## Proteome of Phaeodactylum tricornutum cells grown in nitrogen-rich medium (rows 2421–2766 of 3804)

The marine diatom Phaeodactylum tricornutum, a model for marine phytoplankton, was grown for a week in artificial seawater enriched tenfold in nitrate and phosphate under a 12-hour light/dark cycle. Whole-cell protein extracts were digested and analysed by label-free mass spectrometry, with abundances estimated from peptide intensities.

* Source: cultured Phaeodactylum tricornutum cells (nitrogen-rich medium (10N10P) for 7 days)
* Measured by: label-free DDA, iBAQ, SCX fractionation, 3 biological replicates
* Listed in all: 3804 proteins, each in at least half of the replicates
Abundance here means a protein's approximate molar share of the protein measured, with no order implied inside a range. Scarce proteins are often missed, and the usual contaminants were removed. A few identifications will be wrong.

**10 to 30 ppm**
id	protein
CAMK2	Calcium/calmodulin-dependent protein kinase {ECO:0000
CSDB	Selenocysteine lyase {ECO:0000313
D9	Desaturase delta 9 desaturase {ECO:0000313
DHC1	Predicted protein {ECO:0000313
DPM1	Dolichyl-phosphate mannosyltransferase {ECO:0000313
DXR	1-deoxy-d-xylulose-5-phosphate reductoisomerase {ECO:000031
DXS	Precursor of synthase DXS 1-deoxy-d-
FUM1	Precursor of fumarase fumarase {ECO:0000313
L-SD	L-serine ammonia-lyase {ECO:0000313
MYOC3	Myosin G {ECO:0000313
Phatr3_draftJ1656.p1	Predicted protein {ECO:0000313
Phatr3_draftJ920.p1	Predicted protein {ECO:0000313
Phatr3_draftJ976.p1	
Phatr3_EG00136.p1	
Phatr3_EG00144.p1	
Phatr3_EG00152.p1	
Phatr3_EG00820.p1	
Phatr3_EG00841.p1	
Phatr3_EG00979.p1	
Phatr3_EG01099.p1	
Phatr3_EG01516.p1	
Phatr3_EG01584.p1	
Phatr3_EG01652.p1	
Phatr3_EG01787.p1	
Phatr3_EG01962.p1	
Phatr3_EG02078.p1	Predicted protein {ECO:0000313
Phatr3_EG02112.p1	Predicted protein {ECO:0000313
Phatr3_EG02172.p1	Predicted protein {ECO:0000313
Phatr3_EG02219.p1	Predicted protein {ECO:0000313
Phatr3_EG02295.p1	Predicted protein {ECO:0000313
Phatr3_EG02320.p1	Predicted protein {ECO:0000313
Phatr3_EG02347.p1	Predicted protein {ECO:0000313
Phatr3_EG02387.p1	Predicted protein {ECO:0000313
Phatr3_EG02498.p1	Predicted protein {ECO:0000313
Phatr3_EG02501.p1	Predicted protein {ECO:0000313
Phatr3_EG02529.p1	
Phatr3_EG02591.p1	Predicted protein {ECO:0000313
Phatr3_EG02668.p1	Predicted protein {ECO:0000313
Phatr3_J10029.p1	Predicted protein {ECO:0000313
Phatr3_J10306.p1	Predicted protein {ECO:0000313
Phatr3_J11192.p1	Predicted protein {ECO:0000313
Phatr3_J11733.p1	Predicted protein {ECO:0000313
Phatr3_J11940.p1	
Phatr3_J12157.p1	Predicted protein {ECO:0000313
Phatr3_J12589.p1	Predicted protein {ECO:0000313
Phatr3_J14002.p1	
Phatr3_J14212.p1	Predicted protein {ECO:0000313
Phatr3_J14345.p1	Predicted protein {ECO:0000313
Phatr3_J15320.p1	
Phatr3_J15393.p1	Predicted protein {ECO:0000313
Phatr3_J15639.p1	Predicted protein {ECO:0000313
Phatr3_J15870.p1	Predicted protein {ECO:0000313
Phatr3_J16334.p1	Predicted protein {ECO:0000313
Phatr3_J16608.p1	Predicted protein {ECO:0000313
Phatr3_J16649.p1	Predicted protein {ECO:0000313
Phatr3_J26375.p1	Predicted protein {ECO:0000313
Phatr3_J28245.p1	Chloride channel protein {ECO:0000256
Phatr3_J28551.p1	
Phatr3_J31559.p1	Predicted protein {ECO:0000313
Phatr3_J31632.p1	Predicted protein {ECO:0000313
Phatr3_J32144.p1	Predicted protein {ECO:0000313
Phatr3_J33295.p1	Predicted protein {ECO:0000313
Phatr3_J3334.p1	Predicted protein {ECO:0000313
Phatr3_J34715.p1	Predicted protein {ECO:0000313
Phatr3_J35050.p1	Predicted protein {ECO:0000313
Phatr3_J35267.p1	Chitinase glycoside hydrolase family 18, ribosome-binding factor {ECO:0000
Phatr3_J35516.p1	Predicted protein {ECO:0000313
Phatr3_J35590.p1	Predicted protein {ECO:0000313
Phatr3_J35974.p1	Predicted protein {ECO:0000313
Phatr3_J36425.p1	Predicted protein {ECO:0000313
Phatr3_J36501.p1	Predicted protein {ECO:0000313
Phatr3_J36666.p1	Predicted protein {ECO:0000313
Phatr3_J37018.p1	Predicted protein {ECO:0000313
Phatr3_J37492.p1	Predicted protein {ECO:0000313
Phatr3_J38642.p1	Predicted protein {ECO:0000313
Phatr3_J39165.p1	Predicted protein {ECO:0000313
Phatr3_J39357.p1	Predicted protein {ECO:0000313
Phatr3_J39635.p1	Predicted protein {ECO:0000313
Phatr3_J40919.p1	Predicted protein {ECO:0000313
Phatr3_J42429.p1	Predicted protein {ECO:0000313
Phatr3_J42443.p1	Predicted protein {ECO:0000313
Phatr3_J42457.p1	Predicted protein {ECO:0000313
Phatr3_J42487.p1	Predicted protein {ECO:0000313
Phatr3_J42611.p1	Predicted protein {ECO:0000313
Phatr3_J42625.p1	Predicted protein {ECO:0000313
Phatr3_J42672.p1	Predicted protein {ECO:0000313
Phatr3_J42677.p1	Predicted protein {ECO:0000313
Phatr3_J42897.p1	Predicted protein {ECO:0000313
Phatr3_J43018.p1	NADPH:adrenodoxin oxidoreductase, mitochondrial {ECO:0000256
Phatr3_J43043.p1	Predicted protein {ECO:0000313
Phatr3_J43047.p1	
Phatr3_J43215.p1	Predicted protein {ECO:0000313
Phatr3_J43361.p1	
Phatr3_J43498.p1	Predicted protein {ECO:0000313
Phatr3_J43693.p1	Predicted protein {ECO:0000313
Phatr3_J43725.p1	Predicted protein {ECO:0000313
Phatr3_J43774.p1	Predicted protein {ECO:0000313
Phatr3_J43792.p1	Predicted protein {ECO:0000313
Phatr3_J43801.p1	
Phatr3_J43827.p1	Predicted protein {ECO:0000313
Phatr3_J43917.p1	Predicted protein {ECO:0000313
Phatr3_J44229.p1	Predicted protein {ECO:0000313
Phatr3_J44301.p1	Predicted protein {ECO:0000313
Phatr3_J44391.p1	Predicted protein {ECO:0000313
Phatr3_J44392.p1	Predicted protein {ECO:0000313
Phatr3_J44437.p1	Predicted protein {ECO:0000313
Phatr3_J44797.p1	Predicted protein {ECO:0000313
Phatr3_J44851.p1	Predicted protein {ECO:0000313
Phatr3_J44949.p1	Predicted protein {ECO:0000313
Phatr3_J45036.p1	Predicted protein {ECO:0000313
Phatr3_J45064.p1	Predicted protein {ECO:0000313
Phatr3_J45125.p1	Predicted protein {ECO:0000313
Phatr3_J45182.p1	Predicted protein {ECO:0000313
Phatr3_J45288.p1	Predicted protein {ECO:0000313
Phatr3_J45393.p1	Predicted protein {ECO:0000313
Phatr3_J45698.p1	Predicted protein {ECO:0000313
Phatr3_J45746.p1	Predicted protein {ECO:0000313
Phatr3_J46285.p1	Predicted protein {ECO:0000313
Phatr3_J46727.p1	Predicted protein {ECO:0000313
Phatr3_J46912.p1	
Phatr3_J47005.p1	Predicted protein {ECO:0000313
Phatr3_J47062.p1	Predicted protein {ECO:0000313
Phatr3_J47093.p1	Predicted protein {ECO:0000313
Phatr3_J47270.p1	Predicted protein {ECO:0000313
Phatr3_J47293.p1	Predicted protein {ECO:0000313
Phatr3_J47708.p1	Predicted protein {ECO:0000313
Phatr3_J48208.p1	Predicted protein {ECO:0000313
Phatr3_J48258.p1	Predicted protein {ECO:0000313
Phatr3_J48267.p1	Predicted protein {ECO:0000313
Phatr3_J48381.p1	Predicted protein {ECO:0000313
Phatr3_J48745.p1	Predicted protein {ECO:0000313
Phatr3_J48851.p1	Predicted protein {ECO:0000313
Phatr3_J49190.p1	Predicted protein {ECO:0000313
Phatr3_J50043.p1	Predicted protein {ECO:0000313
Phatr3_J50111.p1	Predicted protein {ECO:0000313
Phatr3_J50238.p1	Predicted protein {ECO:0000313
Phatr3_J50397.p1	Predicted protein {ECO:0000313
Phatr3_J50480.p1	Predicted protein {ECO:0000313
Phatr3_J50558.p1	Predicted protein {ECO:0000313
Phatr3_J50806.p1	Predicted protein {ECO:0000313
Phatr3_J51720.p1	Fumarate reductase flavoprotein {ECO:0000313
Phatr3_J54143.p1	
Phatr3_J54285.p1	
Phatr3_J54621.p1	
Phatr3_J5588.p1	Predicted protein {ECO:0000313
Phatr3_J5718.p1	
Phatr3_J7876.p1	Peptidyl-prolyl cis-trans isomerase {ECO:0000256
Phatr3_J8996.p1	
Phatr3_J9386.p1	Predicted protein {ECO:0000313
Phatr3_J9894.p1	Predicted protein {ECO:0000313
SKP4	Sensor kinase protein 4 {ECO:0000313
thiG	Thiazole synthase
UBA3	Ubiquitin-activating enzyme E1, protein 3 {ECO:0000313
UBC1	Ubiquitin-conjugating enzyme 1 {ECO:0000313
YP_005090357.1	nad5 gene product (mitochondrion)
YP_874419.1	iron-sulfur cluster formation ABC transporter
YP_874432.1	hypothetical protein PhtrCp075

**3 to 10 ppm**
gene_or_accession	protein_name
CSN7	COP9 SigNalosome subunit 7 {ECO:0000313
D-LCR	D-lactate dehydrogenase {ECO:0000313
DGAT2	Predicted protein {ECO:0000313
EPSPSY	3-phosphoshikimate 1-carboxyvinyltransferase {ECO:0000
FRE3	Ferric reductase {ECO:0000313
ISCU	Iron-sulphur assembly protein isc {ECO:0000313
LCYB	Precursor of cyclase lycopene beta cyclase {ECO:0000313
PFK_1	Pyrophosphate-dependent phosphofructose kinase {ECO:
Phatr3_draftJ1628.p1	Predicted protein {ECO:0000313
Phatr3_draftJ1731.p1	Predicted protein {ECO:0000313
Phatr3_draftJ626.p1	
Phatr3_EG00862.p1	
Phatr3_EG00961.p1	
Phatr3_EG00991.p1	
Phatr3_EG01046.p1	
Phatr3_EG01471.p1	
Phatr3_EG01803.p1	
Phatr3_EG01883.p1	
Phatr3_EG02181.p1	Predicted protein {ECO:0000313
Phatr3_EG02266.p1	Predicted protein {ECO:0000313
Phatr3_EG02335.p1	Myosin 29 {ECO:0000313
Phatr3_EG02363.p1	Glycerol-3-phosphate dehydrogenase
Phatr3_EG02394.p1	Predicted protein {ECO:0000313
Phatr3_EG02469.p1	Predicted protein {ECO:0000313
Phatr3_EG02547.p1	Predicted protein {ECO:0000313
Phatr3_EG02554.p1	Predicted protein {ECO:0000313
Phatr3_EG02556.p1	Peptidyl-prolyl cis-trans isomerase {ECO:0000256
Phatr3_EG02590.p1	Predicted protein {ECO:0000313
Phatr3_EG02615.p1	Predicted protein {ECO:0000313
Phatr3_J10458.p1	Predicted protein {ECO:0000313
Phatr3_J10799.p1	Malonyl-coa decarboxylase {ECO:0000313
Phatr3_J12113.p1	Predicted protein {ECO:0000313
Phatr3_J12161.p1	Predicted protein {ECO:0000313
Phatr3_J12588.p1	Predicted protein {ECO:0000313
Phatr3_J12786.p1	
Phatr3_J13169.p1	
Phatr3_J13237.p1	Predicted protein {ECO:0000313
Phatr3_J13254.p1	Sulfhydryl oxidase {ECO:0000256
Phatr3_J13365.p1	
Phatr3_J13590.p1	Predicted protein {ECO:0000313
Phatr3_J13987.p1	Predicted protein {ECO:0000313
Phatr3_J14301.p1	Predicted protein {ECO:0000313
Phatr3_J14307.p1	Predicted protein {ECO:0000313
Phatr3_J14366.p1	Predicted protein {ECO:0000313
Phatr3_J14549.p1	Predicted protein {ECO:0000313
Phatr3_J14783.p1	Predicted protein {ECO:0000313
Phatr3_J14850.p1	
Phatr3_J14917.p1	Predicted protein {ECO:0000313
Phatr3_J15516.p1	Predicted protein {ECO:0000313
Phatr3_J15730.p1	Predicted protein {ECO:0000313
Phatr3_J16455.p1	
Phatr3_J17300.p1	Lissencephaly-1 homolog {ECO:0000255
Phatr3_J17304.p1	
Phatr3_J18128.p1	Predicted protein {ECO:0000313
Phatr3_J1971.p1	
Phatr3_J19982.p1	
Phatr3_J21316.p1	
Phatr3_J228.p1	
Phatr3_J23833.p1	Predicted protein {ECO:0000313
Phatr3_J2607.p1	
Phatr3_J26157.p1	Predicted protein {ECO:0000313
Phatr3_J26649.p1	Predicted protein {ECO:0000313
Phatr3_J28009.p1	Predicted protein {ECO:0000313
Phatr3_J31068.p1	
Phatr3_J31763.p1	Predicted protein {ECO:0000313
Phatr3_J3183.p1	Predicted protein {ECO:0000313
Phatr3_J31918.p1	Predicted protein {ECO:0000313
Phatr3_J32314.p1	Predicted protein {ECO:0000313
Phatr3_J32823.p1	Predicted protein {ECO:0000313
Phatr3_J33060.p1	Predicted protein {ECO:0000313
Phatr3_J33765.p1	Predicted protein {ECO:0000313
Phatr3_J33885.p1	Predicted protein {ECO:0000313
Phatr3_J34088.p1	Predicted protein {ECO:0000313
Phatr3_J35135.p1	Predicted protein {ECO:0000313
Phatr3_J35813.p1	Predicted protein {ECO:0000313
Phatr3_J36013.p1	Predicted protein {ECO:0000313
Phatr3_J36356.p1	Predicted protein {ECO:0000313
Phatr3_J36435.p1	Predicted protein {ECO:0000313
Phatr3_J36846.p1	Predicted protein {ECO:0000313
Phatr3_J37164.p1	Predicted protein {ECO:0000313
Phatr3_J37835.p1	Predicted protein {ECO:0000313
Phatr3_J38679.p1	Predicted protein {ECO:0000313
Phatr3_J38893.p1	Predicted protein {ECO:0000313
Phatr3_J38946.p1	Predicted protein {ECO:0000313
Phatr3_J39419.p1	
Phatr3_J40271.p1	Predicted protein {ECO:0000313
Phatr3_J41785.p1	Predicted protein {ECO:0000313
Phatr3_J42247.p1	Predicted protein {ECO:0000313
Phatr3_J42276.p1	Predicted protein {ECO:0000313
Phatr3_J42556.p1	Predicted protein {ECO:0000313
Phatr3_J42721.p1	Predicted protein {ECO:0000313
Phatr3_J42758.p1	
Phatr3_J42824.p1	Predicted protein {ECO:0000313
Phatr3_J42998.p1	
Phatr3_J43026.p1	Predicted protein {ECO:0000313
Phatr3_J43322.p1	Predicted protein {ECO:0000313
Phatr3_J43463.p1	Predicted protein {ECO:0000313
Phatr3_J43490.p1	Predicted protein {ECO:0000313
Phatr3_J43495.p1	Predicted protein {ECO:0000313
Phatr3_J43541.p1	
Phatr3_J43636.p1	Predicted protein {ECO:0000313
Phatr3_J43643.p1	Predicted protein {ECO:0000313
Phatr3_J43788.p1	Predicted protein {ECO:0000313
Phatr3_J43954.p1	Predicted protein {ECO:0000313
Phatr3_J43996.p1	Predicted protein {ECO:0000313
Phatr3_J44040.p1	UDP-N-acetylglucosamine--peptide N-acetylglucosaminyltransferase {ECO:0000
Phatr3_J44222.p1	Enhanced disease susceptibility 5-like protein {ECO:0000313
Phatr3_J44383.p1	Predicted protein {ECO:0000313
Phatr3_J44417.p1	Predicted protein {ECO:0000313
Phatr3_J44738.p1	Predicted protein {ECO:0000313
Phatr3_J44776.p1	Predicted protein {ECO:0000313
Phatr3_J44800.p1	Predicted protein {ECO:0000313
Phatr3_J45319.p1	
Phatr3_J45352.p1	Predicted protein {ECO:0000313
Phatr3_J45431.p1	Predicted protein {ECO:0000313
Phatr3_J45592.p1	2-hydroxyacid dehydrogenase {ECO:0000313
Phatr3_J45658.p1	Predicted protein {ECO:0000313
Phatr3_J45822.p1	Predicted protein {ECO:0000313
Phatr3_J45839.p1	Predicted protein {ECO:0000313
Phatr3_J45841.p1	Predicted protein {ECO:0000313
Phatr3_J45880.p1	Predicted protein {ECO:0000313
Phatr3_J45898.p1	Predicted protein {ECO:0000313
Phatr3_J45940.p1	Predicted protein {ECO:0000313
Phatr3_J45973.p1	Predicted protein {ECO:0000313
Phatr3_J46005.p1	Predicted protein {ECO:0000313
Phatr3_J46006.p1	Predicted protein {ECO:0000313
Phatr3_J46063.p1	Predicted protein {ECO:0000313
Phatr3_J46136.p1	Predicted protein {ECO:0000313
Phatr3_J46479.p1	Translation initiation factor eif-2bgamma {ECO:0000313
Phatr3_J46706.p1	Predicted protein {ECO:0000313
Phatr3_J46729.p1	Predicted protein {ECO:0000313
Phatr3_J46834.p1	Predicted protein {ECO:0000313
Phatr3_J46842.p1	Predicted protein {ECO:0000313
Phatr3_J47019.p1	Predicted protein {ECO:0000313
Phatr3_J47039.p1	Predicted protein {ECO:0000313
Phatr3_J47247.p1	Predicted protein {ECO:0000313
Phatr3_J47250.p1	Phosphatidate cytidylyltransferase {ECO:0000256
Phatr3_J47263.p1	Predicted protein {ECO:0000313
Phatr3_J47271.p1	Predicted protein {ECO:0000313
Phatr3_J47275.p1	Predicted protein {ECO:0000313
Phatr3_J47448.p1	Predicted protein {ECO:0000313
Phatr3_J47494.p1	Predicted protein {ECO:0000313
Phatr3_J47648.p1	Predicted protein {ECO:0000313
Phatr3_J47820.p1	Predicted protein {ECO:0000313
Phatr3_J47852.p1	Predicted protein {ECO:0000313
Phatr3_J47881.p1	Predicted protein {ECO:0000313
Phatr3_J48025.p1	Predicted protein {ECO:0000313
Phatr3_J48157.p1	Predicted protein {ECO:0000313
Phatr3_J48190.p1	Predicted protein {ECO:0000313
Phatr3_J48203.p1	Predicted protein {ECO:0000313
Phatr3_J48248.p1	Predicted protein {ECO:0000313
Phatr3_J48485.p1	Predicted protein {ECO:0000313
Phatr3_J48568.p1	Predicted protein {ECO:0000313
Phatr3_J48628.p1	Predicted protein {ECO:0000313
Phatr3_J48645.p1	Predicted protein {ECO:0000313
Phatr3_J48762.p1	Predicted protein {ECO:0000313
Phatr3_J49075.p1	Predicted protein {ECO:0000313
Phatr3_J49254.p1	Predicted protein {ECO:0000313
Phatr3_J49418.p1	Predicted protein {ECO:0000313
Phatr3_J49464.p1	Predicted protein {ECO:0000313
Phatr3_J49591.p1	Predicted protein {ECO:0000313
Phatr3_J49726.p1	Predicted protein {ECO:0000313
Phatr3_J49892.p1	Predicted protein {ECO:0000313
Phatr3_J49903.p1	Predicted protein {ECO:0000313
Phatr3_J49921.p1	
Phatr3_J49956.p1	Predicted protein {ECO:0000313
Phatr3_J50072.p1	Predicted protein {ECO:0000313
Phatr3_J50175.p1	Predicted protein {ECO:0000313
Phatr3_J50349.p1	Predicted protein {ECO:0000313
Phatr3_J50451.p1	Predicted protein {ECO:0000313
Phatr3_J50463.p1	Predicted protein {ECO:0000313
Phatr3_J50470.p1	Predicted protein {ECO:0000313
Phatr3_J50598.p1	Predicted protein {ECO:0000313
Phatr3_J54586.p1	Putative uncharacterized protein {ECO:0000313
Phatr3_J54726.p1	Anti-viral guanylate-binding protein {ECO:0000313
Phatr3_J6732.p1	Predicted protein {ECO:0000313
Phatr3_J8770.p1	Predicted protein {ECO:0000313
Phatr3_J8918.p1	Predicted protein {ECO:0000313
Phatr3_J9007.p1	Predicted protein {ECO:0000313
Phatr3_J9157.p1	
Phatr3_J9231.p1	Predicted protein {ECO:0000313
Phatr3_J9794.p1	
RFC5	Predicted protein {ECO:0000313
RPB1	DNA-directed RNA polymerase {ECO:0000256
SAE2	Sumo-activating enzyme 2 {ECO:0000313
SUFD1	Predicted protein {ECO:0000313
SYTB	Predicted protein {ECO:0000313
TDH	L-threonine ammonia-lyase {ECO:0000313
YP_005090343.1	rpl14 gene product (mitochondrion)